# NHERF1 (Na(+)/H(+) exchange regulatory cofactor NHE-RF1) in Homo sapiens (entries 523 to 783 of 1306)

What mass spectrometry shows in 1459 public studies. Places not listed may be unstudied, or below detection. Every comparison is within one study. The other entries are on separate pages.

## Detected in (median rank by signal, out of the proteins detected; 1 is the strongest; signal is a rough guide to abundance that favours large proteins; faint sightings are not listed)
• colon organoids — #1100 of 3300 (3 studies, 430 to 1400)
• U-87 MG cells — #1700 of 7400 (3 studies, 1200 to 1800)
• CFPAC-1 cells — #920 of 2200 (2 studies, 900 to 940)
• spinal cord — #570 of 820 (1 study)
• SUM159PT cells — #1500 of 5600 (6 studies, 910 to 2400)
• neural stem cell spheroids — #1000 of 2600 (1 study)
• 451Lu cells — #1300 of 4000 (1 study)
• PeTa cells — #1200 of 3700 (1 study)
• C1R cells — #950 of 2200 (1 study)
• glioblastoma stem cells — #1100 of 2900 (2 studies, 830 to 1300)
• adrenal gland — #1600 of 6300 (3 studies, 990 to 2200)
• skin — #1200 of 3400 (10 studies, middle half 1000 to 1800)
• AML cells — #1600 of 5800 (4 studies, 1300 to 2900)
• cardiac fibroblasts — #1300 of 3900 (1 study)
• breast — #1300 of 4200 (4 studies, 420 to 1800)
• hematopoietic stem cells — #1200 of 3500 (1 study)
• ovarian carcinoma — #1400 of 4400 (1 study)
• VCaP cells — #1600 of 6300 (2 studies, 1400 to 1900)
• kidney tubular epithelial cells — #2000 of 9200 (1 study)
• SK-MEL-239 cells — #1400 of 4700 (1 study)
• Huh7 xenograft tumor (Homo sapiens with Mus musculus) — #1400 of 4400 (1 study)
• VM-Cub-1 cells — #1000 of 2400 (1 study)
• brainstem organoids — #1100 of 3000 (1 study)
• CaOV3 cells — #1500 of 5000 (1 study)
• A549-ACE2 cells (Homo sapiens with Severe acute respiratory syndrome-related coronavirus) — #1600 of 5700 (1 study)
• sonicate fluid — #660 of 1000 (1 study)
• JSQ-3 cells — #1200 of 3300 (1 study)
• H4 neuroglioma cells — #1200 of 3500 (1 study)
• nasal mucosa — #1000 of 2400 (2 studies, 550 to 1500)
• Capan-2 cells — #1000 of 2400 (3 studies, 890 to 1800)
• cerebrospinal fluid — #670 of 1000 (1 study)
• lymphoblastoid cells — #1300 of 3600 (2 studies, 1200 to 1300)
• seminal vesicle — #910 of 1800 (1 study)
• pancreatic tumor epithelium — #1200 of 3200 (1 study)
• monocytes (Homo sapiens with Zika virus) — #1100 of 2800 (1 study)
• A549-hACE2 cells — #1800 of 6700 (1 study)
• HSC-6 cells — #1200 of 3200 (1 study)
• bile duct — #1100 of 2800 (2 studies, 300 to 2000)
• H441 cells — #1900 of 7700 (2 studies)
• prefrontal cortex — #870 of 1600 (3 studies, 310 to 890)
• monocyte-derived macrophages — #1600 of 5700 (7 studies, 780 to 3400)
• SK-MEL-2 cells — #1800 of 6600 (1 study)
• KCNR cells — #2000 of 8700 (1 study)
• A549 cells (Homo sapiens with Human adenovirus C serotype 5) — #1600 of 5600 (1 study)
• SCC13 cells — #1400 of 4400 (1 study)
• granulosa cells — #1400 of 4000 (4 studies, 700 to 2700)
• A549-hACE2 cells (Homo sapiens with Severe acute respiratory syndrome coronavirus 2) — #1800 of 6700 (1 study)
• cervical squamous cell carcinoma cells — #1800 of 6300 (1 study)
• SK-MEL-28 cells — #2300 of 11000 (1 study)
• iPSC-derived midbrain dopaminergic neurons — #1800 of 6800 (2 studies, 1600 to 2000)
• distal colon — #870 of 1600 (1 study)
• MelJuSo cells — #1600 of 5000 (2 studies, 820 to 2300)
• Burkitt lymphoma tumor — #1500 of 4900 (1 study)
• drain fluid — #860 of 1500 (1 study)
• amnion — #1000 of 2100 (1 study)
• vertebra — #1700 of 5700 (1 study)
• temporal cortex — #1600 of 5300 (1 study)
• HUVEC — #2100 of 8500 (3 studies, 1900 to 3200)
• trigeminal ganglion — #1100 of 2300 (1 study)
• H1688 cells — #1000 of 2200 (1 study)
• 92-1 cells — #1200 of 2900 (1 study)
• teratoma — #1300 of 3400 (1 study)
• brain microvascular endothelial cells — #1700 of 5900 (2 studies, 1400 to 2000)
• pleura — #1700 of 5500 (1 study)
• endometrium — #1400 of 4000 (1 study)
• LUHMES cells — #1600 of 4700 (2 studies, 1200 to 1900)
• SUIT-2.028 cells — #950 of 1700 (1 study)
• Caki-1 cells — #1200 of 2800 (2 studies, 880 to 1500)
• thrombus — #1100 of 2300 (1 study)
• KM12C cells — #1900 of 6800 (1 study)
• HFFF-TERT fibroblasts — #1900 of 6900 (2 studies, 1400 to 2400)
• KM12L4a cells — #1700 of 5600 (1 study)
• prostate tumor xenograft — #890 of 1500 (1 study)
• C-28/I2 cells — #1400 of 3800 (1 study)
• HFFF-TERT fibroblasts (Homo sapiens with Vaccinia virus) — #1900 of 6900 (2 studies, 1400 to 2500)
• fibroblasts (Homo sapiens with Murine respirovirus) — #2000 of 7300 (1 study)
• JHOC-5 cells — #1900 of 6900 (2 studies, 1500 to 2300)
• RPTEC/TERT1 cells — #1300 of 3300 (2 studies, 920 to 1800)
• pancreatic ductal adenocarcinoma cells — #890 of 1400 (1 study)
• SK-OV-3 cells — #1400 of 3400 (6 studies, 420 to 3100)
• anus — #1200 of 2600 (1 study)
• naive pluripotent stem cells — #1500 of 4300 (1 study)
• SK-N-BE(2) cells — #1900 of 6600 (2 studies, 1100 to 2700)
• thyroid — #1000 of 1900 (2 studies, 840 to 1200)
• maternal-fetal contact region — #820 of 1200 (1 study)
• placental villi — #1300 of 3200 (1 study)
• middle temporal gyrus — #1300 of 3200 (1 study)
• differentiated neural progenitor cells — #1800 of 5900 (1 study)
• A549 cells (Homo sapiens with Severe acute respiratory syndrome coronavirus 2) — #1500 of 4100 (4 studies, 990 to 1800)
• sensorimotor cortex — #1300 of 3200 (1 study)
• osteoblasts — #2000 of 7100 (1 study)
• soleus muscle — #1800 of 5800 (1 study)
• iPSC-derived myoblasts — #1800 of 5700 (1 study)
• H1944 cells — #1200 of 2700 (1 study)
• SU-DIPGXIII cells — #1200 of 2600 (1 study)
• right atrium — #1700 of 5200 (2 studies, 1000 to 2400)
• coronary artery endothelial cells — #1600 of 4700 (3 studies, 1500 to 2400)
• UPMD2 cells — #1300 of 3200 (1 study)
• MKN45 cells — #1200 of 2400 (1 study)
• ML-2 cells — #1800 of 5800 (1 study)
• PANC-1 and stellate cell co-culture — #1100 of 2200 (1 study)
• HT-1080 cells — #2000 of 6600 (4 studies, 970 to 2400)
• SK-N-SH cells (Homo sapiens with Severe acute respiratory syndrome coronavirus 2) — #1600 of 4600 (1 study)
• urinary bladder — #1300 of 3100 (2 studies, 1100 to 1600)
• OE33 cells — #1600 of 4600 (2 studies, 1500 to 1800)
• lymph node perfusate — #930 of 1500 (1 study)
• gastric tumor tissue — #940 of 1500 (1 study)
• A375 cells — #1900 of 6000 (13 studies, middle half 1600 to 2300)
• BLM cells — #2100 of 7700 (1 study)
• MD55A3 cells — #2100 of 7700 (1 study)
• SCC-25 cells — #1400 of 3300 (1 study)
• microglia — #2100 of 7200 (1 study)
• 22Rv1 cells — #1800 of 5200 (7 studies, 850 to 3100)
• alveoli — #930 of 1400 (1 study)
• DU145 cells — #2000 of 6200 (2 studies, 1500 to 2500)
• UPMM3 cells — #1400 of 3200 (1 study)
• N/TERT-1 keratinocytes — #2100 of 6900 (1 study)
• dermis — #1300 of 2500 (2 studies, 690 to 1800)
• tumor pericytes — #1900 of 5600 (1 study)
• OVSAHO cells — #1800 of 5000 (1 study)
• Panc 10.05 cells — #1900 of 5500 (1 study)
• mature monocyte-derived dendritic cells (Homo sapiens with human herpesvirus 1) — #1600 of 3800 (1 study)
• SK-N-SH cells (Homo sapiens with West Nile virus) — #1400 of 3200 (1 study)
• Expi293F cells — #1500 of 3400 (1 study)
• KM12SM cells — #2100 of 6700 (1 study)
• SK-N-SH cells — #1500 of 3300 (1 study)
• NCI-H2030 cells — #1900 of 5600 (2 studies, 1600 to 2200)
• keratinocytes — #1600 of 4000 (5 studies, 580 to 2200)
• appendix — #1200 of 2000 (1 study)
• MDA-MB-231-LM2 cells — #1900 of 5600 (1 study)
• IMR-90 cells — #2200 of 7500 (1 study)
• mature monocyte-derived dendritic cells — #1600 of 3800 (1 study)
• PC-3 and PC-3M cells — #1300 of 2600 (1 study)
• HFFF-TERT fibroblasts (Homo sapiens with Human betaherpesvirus 5) — #2200 of 7000 (2 studies, 1700 to 2700)
• astrocytes (Homo sapiens with Human immunodeficiency virus 1 with Severe acute respiratory syndrome coronavirus 2) — #2000 of 5600 (1 study)
• mature monocyte-derived dendritic cells (Homo sapiens with human herpesvirus 2) — #1600 of 3800 (1 study)
• lung alveoli — #1100 of 1700 (1 study)
• astrocytes (Homo sapiens with Severe acute respiratory syndrome coronavirus 2) — #2000 of 5600 (1 study)
• intermediate monocytes — #1700 of 4100 (1 study)
• iPSC-derived neuronal cells — #2300 of 7600 (1 study)
• MNT-1 cells — #2000 of 5800 (2 studies, 1300 to 2700)
• imBMEP-A cells — #1600 of 3500 (1 study)
• MDA-MB-435 cells — #1200 of 2000 (1 study)
• NCI-H292 cells — #1200 of 2000 (1 study)
• bone marrow stromal stem cells — #1600 of 3700 (1 study)
• testis — #2000 of 5700 (1 study)
• monocyte-derived mature dendritic cells (Homo sapiens with Human alphaherpesvirus 2) — #1700 of 3900 (1 study)
• LN-18 cells — #1300 of 2300 (1 study)
• SK-N-SH cells (Homo sapiens with Japanese encephalitis virus) — #1500 of 3200 (1 study)
• brain organoids (Homo sapiens with Oropouche virus) — #2000 of 5200 (1 study)
• monocyte-derived mature dendritic cells — #1700 of 3900 (1 study)
• MDA-MB-436 cells — #1100 of 1600 (1 study)
• H1792 cells — #1500 of 2900 (1 study)
• WaGa cells (Homo sapiens with Merkel cell polyomavirus) — #1800 of 4200 (1 study)
• transplanted colon organoids — #1900 of 4700 (1 study)
• NCI-H1650 cells — #1600 of 3300 (1 study)
• NCI-H838 cells — #1500 of 3100 (1 study)
• macrophages — #1700 of 3600 (2 studies, 1500 to 1800)
• ABC-1 cells — #1600 of 3300 (1 study)
• monocyte-derived mature dendritic cells (Homo sapiens with Human alphaherpesvirus 1) — #1700 of 3900 (1 study)
• QH cells — #1700 of 3500 (1 study)
• SK-MEL-147 cells — #2500 of 8000 (1 study)
• AC16 cells (Homo sapiens with Severe acute respiratory syndrome coronavirus 2) — #1900 of 4400 (1 study)
• D283 Med cells — #2700 of 9600 (1 study)
• cortical organoids — #2000 of 4900 (4 studies, 1100 to 3000)
• exocrine pancreas parenchyma — #1400 of 2500 (1 study)
• Patu-T cells — #1500 of 2800 (1 study)
• induced neurons — #2200 of 5900 (5 studies, 1700 to 3400)
• HFF-1 cells — #2400 of 7200 (2 studies, 2300 to 2500)
• fibroblasts — #2300 of 6800 (5 studies, 2000 to 2700)
• THP-1 cells (Homo sapiens with Semliki Forest virus) — #2000 of 4900 (1 study)
• myotubes — #2000 of 4800 (1 study)
• DKFZ-BT66 cells — #2200 of 5700 (1 study)
• pancreatic stroma — #2100 of 5300 (1 study)
• TT cells — #2600 of 8100 (1 study)
• skin fibroblasts — #1900 of 4400 (7 studies, 1100 to 2900)
• SU.86.86 cells — #2600 of 7900 (1 study)
• MKL-1 cells (Homo sapiens with Merkel cell polyomavirus) — #1800 of 3900 (1 study)
• SeAx cells — #1700 of 3500 (1 study)
• SK-N-BE(2) cells (Homo sapiens with Human alphaherpesvirus 3) — #2200 of 5600 (1 study)
• LNCaP-abl cells — #1300 of 1900 (1 study)
• anterior lens capsule — #2200 of 5500 (1 study)
• aortic valve — #1800 of 3800 (1 study)
• kidney endothelial cells — #2700 of 8500 (1 study)
• trophectoderm stem cells — #1600 of 3000 (1 study)
• SW1710 cells — #1500 of 2500 (1 study)
• SK-N-BE(2)-C cells — #2000 of 4700 (1 study)
• lymph node — #1300 of 2000 (1 study)
• patient-derived glioblastoma cells — #1900 of 4100 (1 study)
• brain endothelial cells — #2800 of 8500 (1 study)
• OV231 cells — #2600 of 7200 (1 study)
• cardiac endothelial cells — #2800 of 8400 (1 study)
• adrenal medulla — #1500 of 2400 (1 study)
• lung endothelial cells — #2900 of 8500 (1 study)
• organotypic epidermis — #2500 of 6700 (1 study)
• skull — #2200 of 5100 (1 study)
• epithelial cells — #1700 of 2900 (1 study)
• RD cells — #2800 of 7700 (2 studies, 2100 to 3500)
• dermal fibroblasts — #2400 of 5800 (6 studies, 1100 to 3500)
• MAST109 cells — #2900 of 8700 (1 study)
• UPMM2 cells — #1700 of 3000 (1 study)
• HFFF-TERT fibroblasts (Homo sapiens with human cytomegalovirus) — #2400 of 5800 (1 study)
• fibroblasts (Homo sapiens with Human betaherpesvirus 5) — #2600 of 6900 (1 study)
• mesenchymal stem cells — #2700 of 7200 (2 studies, 1600 to 3800)
• liver endothelial cells — #2900 of 8400 (1 study)
• circulating osteoprogenitor cells — #1700 of 2900 (1 study)
• OKF6/TERT1 cells — #2100 of 4100 (1 study)
• carotid artery — #1500 of 2200 (1 study)
• stratum corneum — #1900 of 3500 (1 study)
• mesangial cells — #2700 of 6800 (1 study)
• SK-HEP-1 cells — #2000 of 3600 (1 study)
• endothelial colony forming cells — #3000 of 8300 (1 study)
• WM239A cells — #2800 of 7200 (1 study)
• NCI-H660 cells — #3200 of 9500 (1 study)
• OMM2.5 cells — #1900 of 3400 (1 study)
• MO3.13 cells — #1700 of 2600 (2 studies, 1300 to 2000)
• aortic endothelial cells — #2600 of 6100 (2 studies, 2600 to 2700)
• BE(2)-C cells — #2500 of 5400 (2 studies, 1700 to 3300)
• meninges — #1700 of 2400 (1 study)
• coronary artery smooth muscle cells — #2000 of 3400 (1 study)
• endothelial cells — #2300 of 4300 (1 study)
• ES-2 cells — #2400 of 4800 (1 study)
• fibroblasts (Homo sapiens with human cytomegalovirus) — #2800 of 6600 (1 study)
• iPSC-derived neural cells — #3200 of 8300 (1 study)
• double-positive cells — #2700 of 5800 (1 study)
• pelvis — #2600 of 5400 (1 study)
• THP-1 macrophages — #2500 of 5200 (6 studies, 1900 to 4300)
• SiHa cells (Homo sapiens with Human papillomavirus type 16) — #2200 of 3900 (1 study)
• left ventricle — #2500 of 5000 (3 studies, 970 to 3100)
• myoblasts — #2100 of 3400 (1 study)
• occipital artery — #2300 of 4200 (1 study)
• dental pulp stem cells — #2400 of 4400 (1 study)
• fibroblastic foci — #1900 of 2700 (1 study)
• myoblasts (Homo sapiens with Zika virus) — #2100 of 3300 (1 study)
• HGEK-16 gingival keratinocytes (Homo sapiens with Aggregatibacter aphrophilus with Aggregatibacter actinomycetemcomitans) — #2100 of 3300 (1 study)
• cytotrophoblast progenitor cells — #2000 of 2900 (1 study)
• HGEK-16 gingival keratinocytes (Homo sapiens with Aggregatibacter aphrophilus) — #2100 of 3300 (1 study)
• NCI-H1568 cells — #3100 of 7200 (1 study)
• MRC-5 cells (Homo sapiens with Simian adenovirus Y25 with Severe acute respiratory syndrome coronavirus 2) — #2800 of 5900 (1 study)
• HGEK-16 gingival keratinocytes (Homo sapiens with Aggregatibacter actinomycetemcomitans) — #2100 of 3300 (1 study)
• Mast97 cells — #3500 of 8700 (1 study)
• H4 cells — #2700 of 5100 (1 study)
• HFF-1 cells (Homo sapiens with Human betaherpesvirus 5) — #2700 of 5100 (1 study)
• HLE-B3 cells — #2600 of 4600 (1 study)
• MRC-5 cells — #2900 of 5900 (1 study)
• HPNE cells — #2700 of 4900 (1 study)
• HK-2 cells (Homo sapiens with Severe acute respiratory syndrome coronavirus 2) — #2600 of 4300 (1 study)
• UM-UC-3 cells — #2500 of 4100 (2 studies, 1700 to 3300)
• midbrain organoids — #2600 of 4400 (2 studies, 1700 to 3400)
• pluripotent stem cell-derived neurons — #2600 of 4100 (1 study)
• bone marrow mesenchymal progenitor cells — #2400 of 3500 (1 study)
• placenta barrier model — #3400 of 7000 (1 study)
• blood outgrowth endothelial cells — #3800 of 8300 (1 study)
• iPSC-derived neurons — #3400 of 6600 (3 studies, 350 to 4000)
• neurons — #3100 of 5800 (1 study)
• foreskin fibroblasts — #3600 of 7200 (1 study)
• Ewing sarcoma xenograft tumors (Homo sapiens with Mus musculus) — #3200 of 5600 (1 study)
• umbilical vein endothelial cells — #3300 of 5900 (3 studies, 3100 to 4600)
• DKFZ-BT40 cells — #3200 of 5600 (1 study)
• temporal artery — #2800 of 4200 (1 study)
• liver sinusoidal endothelial cells — #3700 of 6800 (1 study)